Title: 5-Methoxysalicylic acid

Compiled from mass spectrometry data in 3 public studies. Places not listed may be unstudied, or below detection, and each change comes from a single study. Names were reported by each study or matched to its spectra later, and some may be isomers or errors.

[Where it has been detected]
urine (Mus musculus with Bacteroides thetaiotaomicron); 1 study
urine (Mus musculus with Clostridium sporogenes); 1 study
blood serum (Mus musculus); 1 study
cortex (Mus musculus); 1 study
hippocampus (Mus musculus); 1 study